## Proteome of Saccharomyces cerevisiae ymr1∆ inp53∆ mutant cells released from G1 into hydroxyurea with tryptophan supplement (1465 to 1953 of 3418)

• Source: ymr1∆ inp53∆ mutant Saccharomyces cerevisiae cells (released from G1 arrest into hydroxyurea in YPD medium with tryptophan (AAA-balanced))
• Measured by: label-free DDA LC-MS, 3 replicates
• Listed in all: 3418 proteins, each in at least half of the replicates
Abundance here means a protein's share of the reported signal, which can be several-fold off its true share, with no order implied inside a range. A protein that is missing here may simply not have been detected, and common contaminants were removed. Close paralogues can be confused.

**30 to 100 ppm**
• ADP1 (Probable ATP-dependent permease)
• ALG2 (Alpha-1,3/1,6-mannosyltransferase ALG2)
• CBC2 (Nuclear cap-binding protein subunit 2)
• CKI1 (Choline kinase)
• DBP6 (ATP-dependent RNA helicase DBP6)
• DBP8 (ATP-dependent RNA helicase DBP8)
• DUN1 (DNA damage response protein kinase DUN1)
• EFG1 (rRNA-processing protein EFG1)
• FET5 (Iron transport multicopper oxidase FET5)
• FRA1 (Putative Xaa-Pro aminopeptidase FRA1)
• GCD7 (Translation initiation factor eIF2B subunit beta)
• GEA2 (ARF guanine-nucleotide exchange factor 2)
• GLO2 (Hydroxyacylglutathione hydrolase, cytoplasmic isozyme)
• KCS1 (Inositol hexakisphosphate kinase 1)
• LRP1 (Exosome complex protein LRP1)
• MCM5 (Minichromosome maintenance protein 5)
• MET13 (Methylenetetrahydrofolate reductase 2)
• MMS2 (Ubiquitin-conjugating enzyme variant MMS2)
• MRS6 (Rab proteins geranylgeranyltransferase component A)
• NUC1 (Mitochondrial nuclease)
• OST2 (Dolichyl-diphosphooligosaccharide--protein glycosyltransferase subunit OST2)
• PAF1 (RNA polymerase II-associated protein 1)
• PAL1 (Protein PAL1)
• PBA1 (Proteasome chaperone 1)
• PEX30 (Peroxisomal membrane protein PEX30)
• PSP2 (Protein PSP2)
• PWP2 (Periodic tryptophan protein 2)
• RFA3 (Replication factor A protein 3)
• RPA12 (DNA-directed RNA polymerase I subunit RPA12)
• RPS9B (Small ribosomal subunit protein uS4B)
• RRP43 (Exosome complex component RRP43)
• SDT1 (Suppressor of disruption of TFIIS)
• SEC11 (Signal peptidase complex catalytic subunit SEC11)
• SEC12 (Guanine nucleotide-exchange factor SEC12)
• SIT4 (Serine/threonine-protein phosphatase PP1-1)
• SMY2 (Protein SMY2)
• SSP120 (Protein SSP120)
• UBA4 (Adenylyltransferase and sulfurtransferase UBA4)
• UTP18 (U3 small nucleolar RNA-associated protein 18)
• UTP5 (U3 small nucleolar RNA-associated protein 5)
• VAR1 (Small ribosomal subunit protein uS3m)
• YDR391C (Uncharacterized protein YDR391C)
• YLR287C (Uncharacterized protein YLR287C)
• YME2 (Mitochondrial escape protein 2)
• YML079W (Uncharacterized protein YML079W)
• YMR31 (Alpha-ketoglutarate dehydrogenase subunit 4, mitochondrial)

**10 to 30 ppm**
• AAD16 (Putative aryl-alcohol dehydrogenase AAD16)
• AAT1 (Aspartate aminotransferase, mitochondrial)
• ACH1 (Acetyl-CoA hydrolase)
• ADE8 (Phosphoribosylglycinamide formyltransferase)
• ADI1 (Acireductone dioxygenase)
• AFG2 (ATPase family gene 2 protein)
• AFG3 (Mitochondrial inner membrane m-AAA protease component YTA10)
• AGE2 (ADP-ribosylation factor GTPase-activating protein effector protein 2)
• AIM29 (Altered inheritance rate of mitochondria protein 29)
• AIM46 (Altered inheritance of mitochondria protein 46, mitochondrial)
• ALB1 (Ribosome biogenesis protein ALB1)
• ALG11 (GDP-Man:Man(3)GlcNAc(2)-PP-Dol alpha-1,2-mannosyltransferase)
• ANP1 (Mannan polymerase II complex ANP1 subunit)
• APL4 (AP-1 complex subunit gamma-1)
• APM3 (AP-3 complex subunit mu)
• ARF2 (ADP-ribosylation factor 2)
• ARG8 (Acetylornithine aminotransferase, mitochondrial)
• ARL1 (ADP-ribosylation factor-like protein 1)
• ARP4 (Actin-related protein 4)
• ARP5 (Actin-related protein 5)
• ARP9 (Actin-like protein ARP9)
• AST1 (Protein AST1)
• ATG42 (Vacuolar serine-type carboxypeptidase ATG42)
• ATP11 (Protein ATP11, mitochondrial)
• ATP18 (ATP synthase subunit J, mitochondrial)
• BNA6 (Nicotinate-nucleotide pyrophosphorylase [carboxylating])
• BNA7 (Kynurenine formamidase)
• BOS1 (Protein transport protein BOS1)
• BPL1 (Biotin--protein ligase)
• BPT1 (Bile pigment transporter 1)
• BRE1 (E3 ubiquitin-protein ligase BRE1)
• BUG1 (Binder of USO1 and GRH1 protein 1)
• BZZ1 (Protein BZZ1)
• CAB1 (Pantothenate kinase CAB1)
• CAB2 (Phosphopantothenate--cysteine ligase CAB2)
• CAB4 (Phosphopantetheine adenylyltransferase)
• CBP3 (Protein CBP3, mitochondrial)
• CDC123 (Translation initiation factor eIF2 assembly protein)
• CDC31 (Cell division control protein 31)
• CDC34 (Ubiquitin-conjugating enzyme E2-34 kDa)
• CDC36 (General negative regulator of transcription subunit 2)
• CDC9 (DNA ligase 1)
• CET1 (mRNA-capping enzyme subunit beta)
• CGI121 (EKC/KEOPS complex subunit CGI121)
• CHO1 (CDP-diacylglycerol--serine O-phosphatidyltransferase)
• CHS3 (Chitin synthase 3)
• CIR2 (Probable electron transfer flavoprotein-ubiquinone oxidoreductase, mitochondrial)
• CIT2 (Citrate synthase, peroxisomal)
• CKB1 (Casein kinase II subunit beta)
• CKB2 (Casein kinase II subunit beta')
• CKS1 (Cyclin-dependent kinases regulatory subunit)
• CNA1 (Serine/threonine-protein phosphatase 2B catalytic subunit A1)
• COG8 (Conserved oligomeric Golgi complex subunit 8)
• COQ5 (2-methoxy-6-polyprenyl-1,4-benzoquinol methylase, mitochondrial)
• COX13 (Cytochrome c oxidase subunit 13, mitochondrial)
• COX9 (Cytochrome c oxidase subunit 9, mitochondrial)
• CPR2 (Peptidyl-prolyl cis-trans isomerase B)
• CSL4 (Exosome complex component CSL4)
• CSM1 (Monopolin complex subunit CSM1)
• CST6 (ATF/CREB activator 2)
• CTF4 (DNA polymerase alpha-binding protein)
• CUE4 (CUE domain-containing protein CUE4)
• CWH43 (Protein CWH43)
• CYC3 (Holocytochrome-c synthase)
• DAP2 (Dipeptidyl aminopeptidase B)
• DBP7 (ATP-dependent RNA helicase DBP7)
• DDP1 (Diphosphoinositol polyphosphate phosphohydrolase DDP1)
• DFG5 (Mannan endo-1,6-alpha-mannosidase DFG5)
• DFM1 (DER1-like family member protein 1)
• DID4 (DOA4-independent degradation protein 4)
• DOS2 (Protein DOS2)
• DPH2 (2-(3-amino-3-carboxypropyl)histidine synthase subunit 2)
• DTD1 (D-aminoacyl-tRNA deacylase)
• DUS1 (tRNA-dihydrouridine(16/17) synthase [NAD(P)(+)])
• DYN2 (Dynein light chain 1, cytoplasmic)
• ECM1 (Shuttling pre-60S factor ECM1)
• ECM16 (Probable ATP-dependent RNA helicase DHR1)
• ECM4 (Glutathione S-transferase omega-like 2)
• EFM4 (Protein-lysine N-methyltransferase EFM4)
• EFR3 (Protein EFR3)
• ELP3 (Elongator complex protein 3)
• EMP70 (Transmembrane 9 superfamily member 1)
• ENT1 (Epsin-1)
• EPS1 (ER-retained PMA1-suppressing protein 1)
• ERG29 (Ergosterol biosynthesis protein 29)
• ERV2 (FAD-linked sulfhydryl oxidase ERV2)
• ERV41 (ER-derived vesicles protein ERV41)
• ESC1 (Silent chromatin protein ESC1)
• ESF2 (Pre-rRNA-processing protein ESF2)
• FBP26 (Fructose-2,6-bisphosphatase)
• FCF2 (rRNA-processing protein FCF2)
• FET4 (Low-affinity Fe(2+) transport protein)
• FIS1 (Mitochondrial fission 1 protein)
• FLC2 (Flavin carrier protein 2)
• FOL1 (Folic acid synthesis protein FOL1)
• FSH3 (Family of serine hydrolases 3)
• FUN30 (ATP-dependent helicase FUN30)
• GAL11 (Mediator of RNA polymerase II transcription subunit 15)
• GAS3 (Probable 1,3-beta-glucanosyltransferase GAS3)
• GCV2 (Glycine dehydrogenase (decarboxylating), mitochondrial)
• GIM4 (Prefoldin subunit 2)
• GIS2 (Zinc finger protein GIS2)
• GNP1 (High-affinity glutamine permease)
• GOS1 (Golgi SNAP receptor complex member 1)
• GPI17 (GPI transamidase component GPI17)
• GPT2 (Glycerol-3-phosphate O-acyltransferase 2)
• GRX4 (Monothiol glutaredoxin-4)
• GSC2 (1,3-beta-glucan synthase component GSC2)
• GTS1 (Protein GTS1)
• GYP5 (GTPase-activating protein GYP5)
• GYP7 (GTPase-activating protein GYP7)
• HAT1 (Histone acetyltransferase type B catalytic subunit)
• HCS1 (DNA polymerase alpha-associated DNA helicase A)
• HEK2 (Heterogeneous nuclear rnp K-like protein 2)
• HEL2 (E3 ubiquitin-protein ligase HEL2)
• HEM13 (Oxygen-dependent coproporphyrinogen-III oxidase)
• HEM3 (Porphobilinogen deaminase)
• HHO1 (Histone H1)
• HLJ1 (Protein HLJ1)
• HOC1 (Putative glycosyltransferase HOC1)
• HPR1 (THO complex subunit HPR1)
• HSL1 (Probable serine/threonine-protein kinase HSL1)
• HSP12 (12 kDa heat shock protein)
• HSP42 (Heat shock protein 42)
• HXT1 (Low-affinity glucose transporter HXT1)
• IDS2 (IME2-dependent-signaling protein)
• IES3 (Ino eighty subunit 3)
• IGO1 (mRNA stability protein IGO1)
• IKI1 (Elongator complex protein 5)
• IMG2 (Large ribosomal subunit protein mL49)
• IMP3 (U3 small nucleolar ribonucleoprotein protein IMP3)
• INO80 (Chromatin-remodeling ATPase INO80)
• INP52 (Polyphosphatidylinositol phosphatase INP52)
• IRC24 (Benzil reductase ((S)-benzoin forming) IRC24)
• IRR1 (Cohesin subunit SCC3)
• ISN1 (IMP-specific 5'-nucleotidase 1)
• IST1 (Vacuolar protein sorting-associated protein IST1)
• JIP5 (WD repeat-containing protein JIP5)
• JSN1 (Protein JSN1)
• KAE1 (tRNA N6-adenosine threonylcarbamoyltransferase)
• KAP114 (Importin subunit beta-5)
• KAP120 (Importin beta-like protein KAP120)
• KEX1 (Pheromone-processing carboxypeptidase KEX1)
• KRE9 (Cell wall synthesis protein KRE9)
• KSP1 (Serine/threonine-protein kinase KSP1)
• KSS1 (Mitogen-activated protein kinase KSS1)
• KTI12 (Protein KTI12)
• LCP5 (U3 small nucleolar ribonucleoprotein protein LCP5)
• LEM3 (Phospholipid-transporting ATPase accessory subunit LEM3)
• LNP1 (Endoplasmic reticulum junction formation protein lunapark)
• LOS1 (Exportin-T)
• LSB5 (LAS seventeen-binding protein 5)
• LSM1 (LSM1-LSM7 complex subunit LSM1)
• LSM7 (LSM complex subunit LSM7)
• LSO2 (Protein LSO2)
• LTP1 (Low molecular weight phosphotyrosine protein phosphatase)
• MAS1 (Mitochondrial-processing peptidase subunit beta)
• MCD4 (GPI ethanolamine phosphate transferase 1)
• MCM6 (DNA replication licensing factor MCM6)
• MDL2 (ATP-dependent permease MDL2, mitochondrial)
• MDM20 (N-terminal acetyltransferase B complex subunit MDM20)
• MEF1 (Elongation factor G, mitochondrial)
• MET12 (Methylenetetrahydrofolate reductase 1)
• MET16 (Phosphoadenosine phosphosulfate reductase)
• MGR1 (Mitochondrial inner membrane i-AAA protease supercomplex subunit MGR1)
• MGR3 (Mitochondrial inner membrane i-AAA protease supercomplex subunit MGR3)
• MHR1 (Large ribosomal subunit protein mL67)
• MHT1 (Homocysteine S-methyltransferase 1)
• MIC19 (MICOS complex subunit MIC19)
• MKC7 (Aspartic proteinase MKC7)
• MLF3 (Protein MLF3)
• MNN1 (Alpha-1,3-mannosyltransferase MNN1)
• MON2 (Protein MON2)
• MOT2 (General negative regulator of transcription subunit 4)
• MPD1 (Protein disulfide-isomerase MPD1)
• MPD2 (Protein disulfide isomerase MPD2)
• MRN1 (RNA-binding protein MRN1)
• MRP1 (Small ribosomal subunit protein mS43)
• MRP13 (Small ribosomal subunit protein mS27)
• MRPL1 (Large ribosomal subunit protein uL1m)
• MRPL11 (Large ribosomal subunit protein uL10m)
• MRPL13 (Large ribosomal subunit protein mL50)
• MRPL17 (Large ribosomal subunit protein mL46)
• MRPL3 (Large ribosomal subunit protein mL44)
• MRPL35 (Large ribosomal subunit protein mL38)
• MRPL40 (Large ribosomal subunit protein uL24m)
• MRPS35 (Small ribosomal subunit protein mS45)
• MRPS5 (Small ribosomal subunit protein uS5m)
• MRPS8 (Small ribosomal subunit protein uS8m)
• MYO3 (Myosin-3)
• NAM7 (ATP-dependent helicase NAM7)
• NAM9 (Small ribosomal subunit protein uS4m)
• NAT5 (N-alpha-acetyltransferase NAT5)
• NCE103 (Carbonic anhydrase)
• NMD2 (Nonsense-mediated mRNA decay protein 2)
• NNR2 (ATP-dependent (S)-NAD(P)H-hydrate dehydratase)
• NNT1 (Protein N-terminal and lysine N-methyltransferase EFM7)
• NOC4 (Nucleolar complex protein 4)
• NOP8 (60S ribosome subunit biogenesis protein NOP8)
• NPL6 (Chromatin structure-remodeling complex subunit RSC7)
• NPR1 (Nitrogen permease reactivator protein)
• NRD1 (Protein NRD1)
• NRP1 (Putative RNA-binding protein involved in heterochromatin assembly)
• NSG1 (Protein NSG1)
• NSG2 (Protein NSG2)
• NUP1 (Nucleoporin NUP1)
• NUP100 (Nucleoporin NUP100/NSP100)
• NUP120 (Nucleoporin NUP120)
• NUP157 (Nucleoporin NUP157)
• NUP170 (Nucleoporin NUP170)
• NUP188 (Nucleoporin NUP188)
• NUP49 (Nucleoporin NUP49/NSP49)
• NUP84 (Nucleoporin NUP84)
• NUP85 (Nucleoporin NUP85)
• NUT1 (Mediator of RNA polymerase II transcription subunit 5)
• NVJ2 (Nucleus-vacuole junction protein 2)
• NYV1 (Vacuolar v-SNARE NYV1)
• OCA1 (Putative tyrosine-protein phosphatase OCA1)
• OM45 (Mitochondrial outer membrane protein OM45)
• ORM2 (Protein ORM2)
• OSH2 (Oxysterol-binding protein homolog 2)
• OSH6 (Oxysterol-binding protein homolog 6)
• OST3 (Dolichyl-diphosphooligosaccharide--protein glycosyltransferase subunit 3)
• OTU2 (OTU domain-containing protein 2)
• PAC10 (Prefoldin subunit 3)
• PAH1 (Phosphatidic acid phosphohydrolase 1)
• PAM16 (Mitochondrial import inner membrane translocase subunit TIM16)
• PAM18 (Mitochondrial import inner membrane translocase subunit TIM14)
• PAP1 (Poly(A) polymerase)
• PBN1 (Protein PBN1)
• PBR1 (Uncharacterized oxidoreductase YNL181W)
• PCT1 (Choline-phosphate cytidylyltransferase)
• PDR17 (Phosphatidylinositol transfer protein PDR17)
• PEP3 (Vacuolar membrane protein PEP3)
• PET123 (Small ribosomal subunit protein mS26)
• PHO3 (Constitutive acid phosphatase)
• PIC2 (Mitochondrial phosphate carrier protein 2)
• PLM2 (Protein PLM2)
• PLP2 (Phosducin-like protein 2)
• PMU1 (Probable phosphoglycerate mutase PMU1)
• PNP1 (Purine nucleoside phosphorylase)
• POL12 (DNA polymerase alpha subunit B)
• PPM1 (Leucine carboxyl methyltransferase 1)
• PPN1 (Endopolyphosphatase)
• PRP19 (Pre-mRNA-processing factor 19)
• PRP28 (Pre-mRNA-splicing ATP-dependent RNA helicase PRP28)
• PRP3 (U4/U6 small nuclear ribonucleoprotein PRP3)
• PSK2 (Serine/threonine-protein kinase PSK2)
• PTC3 (Protein phosphatase 2C homolog 3)
• PTC4 (Protein phosphatase 2C homolog 4)
• PTC5 ([Pyruvate dehydrogenase [acetyl-transferring]]-phosphatase 1, mitochondrial)
• PTC7 (Protein phosphatase 2C homolog 7, mitochondrial)
• PTH2 (Peptidyl-tRNA hydrolase 2)
• PTK2 (Serine/threonine-protein kinase PTK2/STK2)
• PUF3 (mRNA-binding protein PUF3)
• PXR1 (Protein PXR1)
• RAD27 (Flap endonuclease 1)
• RAD51 (DNA repair protein RAD51)
• RAI1 (Decapping nuclease RAI1)
• RAS1 (Ras-like protein 1)
• RBD2 (Rhomboid-type serine protease 2)
• REB1 (DNA-binding protein REB1)
• REX2 (Oligoribonuclease, mitochondrial)
• RFC5 (Replication factor C subunit 5)
• RFS1 (Protein RFS1)
• RHO5 (GTP-binding protein RHO5)
• RIB1 (GTP cyclohydrolase-2)
• RKM4 (Ribosomal lysine N-methyltransferase 4)
• RKR1 (E3 ubiquitin-protein ligase listerin)
• RMD9 (RNA-binding protein RMD9, mitochondrial)
• RNA14 (mRNA 3'-end-processing protein RNA14)
• RNR3 (Ribonucleoside-diphosphate reductase large chain 2)
• RNT1 (Ribonuclease 3)
• ROT2 (Glucosidase 2 subunit alpha)
• RPB10 (DNA-directed RNA polymerases I, II, and III subunit RPABC5)
• RPB3 (DNA-directed RNA polymerase II subunit RPB3)
• RPB4 (DNA-directed RNA polymerase II subunit RPB4)
• RPB7 (DNA-directed RNA polymerase II subunit RPB7)
• RPC10 (DNA-directed RNA polymerases I, II, and III subunit RPABC4)
• RPC34 (DNA-directed RNA polymerase III subunit RPC6)
• RPC37 (DNA-directed RNA polymerase III subunit RPC5)
• RPC53 (DNA-directed RNA polymerase III subunit RPC4)
• RPD3 (Histone deacetylase RPD3)
• RPL15B (Large ribosomal subunit protein eL15B)
• RPL22B (Large ribosomal subunit protein eL22B)
• RPP1 (Ribonuclease P/MRP protein subunit RPP1)
• RQC1 (Ribosome quality control complex subunit 1)
• RRP14 (Ribosomal RNA-processing protein 14)
• RRP17 (Ribosomal RNA-processing protein 17)
• RRP4 (Exosome complex component RRP4)
• RRP40 (Exosome complex component RRP40)
• RRP45 (Exosome complex component RRP45)
• RRP46 (Exosome complex component RRP46)
• RSC2 (Chromatin structure-remodeling complex subunit RSC2)
• RSC3 (Chromatin structure-remodeling complex protein RSC3)
• RSC6 (Chromatin structure-remodeling complex protein RSC6)
• RSM23 (Small ribosomal subunit protein mS29)
• RSM7 (Small ribosomal subunit protein uS7m)
• RTF1 (RNA polymerase-associated protein RTF1)
• RTT10 (tRNA (34-2'-O)-methyltransferase regulator RTT10)
• RTT102 (Regulator of Ty1 transposition protein 102)
• RTT106 (Histone chaperone RTT106)
• RUD3 (GRIP domain-containing protein RUD3)
• SCS7 (Ceramide very long chain fatty acid hydroxylase SCS7)
• SDH8 (Succinate dehydrogenase assembly factor 4, mitochondrial)
• SDS3 (Transcriptional regulatory protein SDS3)
• SEC10 (Exocyst complex component SEC10)
• SEC15 (Exocyst complex component SEC15)
• SEC22 (Protein transport protein SEC22)
• SEH1 (Nucleoporin SEH1)
• SGN1 (RNA-binding protein SGN1)
• SGT1 (Protein SGT1)
• SHE2 (SWI5-dependent HO expression protein 2)
• SHR3 (Secretory component protein SHR3)
• SIM1 (Probable secreted beta-glucosidase SIM1)
• SIN3 (Transcriptional regulatory protein SIN3)
• SIP5 (Protein SIP5)
• SIS2 (Phosphopantothenoylcysteine decarboxylase subunit SIS2)
• SKI7 (Superkiller protein 7)
• SKI8 (Antiviral protein SKI8)
• SKT5 (Chitin synthase regulator SKT5)
• SLK19 (Kinetochore protein SLK19)
• SLX9 (Ribosome biogenesis protein SLX9)
• SMC1 (Structural maintenance of chromosomes protein 1)
• SMM1 (tRNA-dihydrouridine(20) synthase [NAD(P)+])
• SNC2 (Synaptobrevin homolog 2)
• SNU114 (Pre-mRNA-splicing factor SNU114)
• SNX4 (Sorting nexin-4)
• SNZ1 (Pyridoxal 5'-phosphate synthase subunit SNZ1)
• SOL1 (6-phosphogluconolactonase-like protein 1)
• SOL2 (6-phosphogluconolactonase-like protein 2)
• SPB4 (ATP-dependent rRNA helicase SPB4)
• SPC1 (Signal peptidase complex subunit 1)
• SPC2 (Signal peptidase complex subunit 2)
• SPC3 (Signal peptidase complex subunit 3)
• SPO14 (Phospholipase D1)
• SRP102 (Signal recognition particle receptor subunit beta)
• SRP21 (Signal recognition particle subunit SRP21)
• SRP40 (Suppressor protein SRP40)
• SRY1 (L-threo-3-hydroxyaspartate ammonia-lyase)
• SSE2 (Heat shock protein homolog SSE2)
• SSM4 (ERAD-associated E3 ubiquitin-protein ligase DOA10)
• SSQ1 (Iron-sulfur cluster biogenesis chaperone, mitochondrial)
• STE4 (Guanine nucleotide-binding protein subunit beta)
• STR3 (Cystathionine beta-lyase)
• STU2 (Protein STU2)
• SUR2 (Sphingolipid C4-hydroxylase SUR2)
• SUR7 (Protein SUR7)
• SWA2 (Auxilin-like clathrin uncoating factor SWA2)
• SWH1 (Oxysterol-binding protein homolog 1)
• SWI3 (SWI/SNF complex subunit SWI3)
• SYO1 (Synchronized import protein 1)
• TAE1 (Alpha N-terminal protein methyltransferase 1)
• TAF6 (SAGA complex/transcription factor TFIID complex subunit TAF6)
• TAH18 (NADPH-dependent diflavin oxidoreductase 1)
• TAP42 (Type 2A phosphatase-associated protein 42)
• TCD1 (tRNA threonylcarbamoyladenosine dehydratase 1)
• TDA3 (Putative oxidoreductase TDA3)
• TFA1 (Transcription initiation factor IIE subunit alpha)
• TFB1 (General transcription and DNA repair factor IIH subunit TFB1)
• TFG1 (Transcription initiation factor IIF subunit alpha)
• TFG2 (Transcription initiation factor IIF subunit beta)
• TGL1 (Sterol esterase TGL1)
• THI80 (Thiamine pyrophosphokinase)
• THO1 (Protein THO1)
• THO2 (THO complex subunit 2)
• TIM17 (Mitochondrial import inner membrane translocase subunit TIM17)
• TIM54 (Mitochondrial import inner membrane translocase subunit TIM54)
• TIP20 (Protein transport protein TIP20)
• TIP41 (Type 2A phosphatase activator TIP41)
• TMA16 (Translation machinery-associated protein 16)
• TMT1 (Trans-aconitate 3-methyltransferase)
• TOH1 (Probable circularly permuted 1,3-beta-glucanase YJL171C)
• TPK2 (cAMP-dependent protein kinase type 2)
• TRA1 (SAGA complex/NuA4 acetyltransferase complex subunit TRA1)
• TRL1 (tRNA ligase)
• TRM112 (Multifunctional methyltransferase subunit TRM112)
• TRM732 (tRNA (32-2'-O)-methyltransferase regulator TRM732)
• TRS31 (Trafficking protein particle complex subunit 31)
• TRX3 (Thioredoxin-3, mitochondrial)
• TSC13 (Very-long-chain enoyl-CoA reductase)
• TSC3 (Serine palmitoyltransferase-regulating protein TSC3)
• TVP18 (Golgi apparatus membrane protein TVP18)
• TYW1 (S-adenosyl-L-methionine-dependent tRNA 4-demethylwyosine synthase)
• TYW3 (tRNA wybutosine-synthesizing protein 3)
• UBA2 (Ubiquitin-activating enzyme E1-like)
• UBC6 (Ubiquitin-conjugating enzyme E2 6)
• UBC9 (SUMO-conjugating enzyme UBC9)
• UBP14 (Ubiquitin carboxyl-terminal hydrolase 14)
• UBR1 (E3 ubiquitin-protein ligase UBR1)
• UBX5 (UBX domain-containing protein 5)
• UTP11 (U3 small nucleolar RNA-associated protein 11)
• UTP23 (rRNA-processing protein UTP23)
• UTP25 (U3 small nucleolar RNA-associated protein 25)
• UTR2 (Congo red hypersensitive protein 2)
• UTR4 (Enolase-phosphatase E1)
• VMA22 (Vacuolar ATPase assembly protein VMA22)
• VPS17 (Vacuolar protein sorting-associated protein 17)
• VPS27 (Vacuolar protein sorting-associated protein 27)
• VPS29 (Vacuolar protein sorting-associated protein 29)
• VPS35 (Vacuolar protein sorting-associated protein 35)
• VPS5 (Vacuolar protein sorting-associated protein 5)
• VPS53 (Vacuolar protein sorting-associated protein 53)
• VPS72 (Vacuolar protein sorting-associated protein 72)
• VPS9 (Vacuolar protein sorting-associated protein 9)
• VTA1 (Vacuolar protein sorting-associated protein VTA1)
• WHI2 (Growth regulation protein)
• WHI4 (Protein WHI4)
• XPT1 (Xanthine phosphoribosyltransferase 1)
• YBR096W (Probable thioesterase YBR096W)
• YBR242W (5'-deoxynucleotidase YBR242W)
• YCK1 (Casein kinase I homolog 1)
• YCR087C-A (UPF0743 protein YCR087C-A)
• YDL144C (Uncharacterized protein YDL144C)
• YER152C (Uncharacterized protein YER152C)
• YGP1 (Protein YGP1)
• YGR111W (Uncharacterized protein YGR111W)
• YGR117C (Uncharacterized protein YGR117C)
• YGR250C (Uncharacterized RNA-binding protein YGR250C)
• YGR266W (Uncharacterized protein YGR266W)
• YHR097C (Uncharacterized protein YHR097C)
• YHR112C (Uncharacterized trans-sulfuration enzyme YHR112C)
• YHR138C (Uncharacterized protein YHR138C)
• YIM1 (Protein YIM1)
• YJL068C (S-formylglutathione hydrolase)
• YJR142W (Uncharacterized protein YJR142W)
• YKR070W (Mitochondrial hydrolase YKR070W)
• YLR118C (Acyl-protein thioesterase 1)
• YLR126C (Putative glutamine amidotransferase YLR126C)
• YLR419W (Putative ATP-dependent RNA helicase YLR419W)
• YMC2 (Carrier protein YMC2, mitochondrial)
• YML6 (Large ribosomal subunit protein uL4m)
• YMR090W (UPF0659 protein YMR090W)
• YMR209C (Uncharacterized protein YMR209C)
• YNL108C (Uncharacterized protein YNL108C)
• YNL115C (Uncharacterized vacuolar membrane protein YNL115C)
• YOR1 (Oligomycin resistance ATP-dependent permease YOR1)
• YOR131C (Uncharacterized hydrolase YOR131C)
• YPS1 (Aspartic proteinase 3)
• YPT32 (GTP-binding protein YPT32/YPT11)
• YRA2 (RNA annealing protein YRA2)
• ZNG1 (Zinc-regulated GTPase metalloprotein activator 1)
• ZRC1 (Vacuolar zinc transporter ZRC1)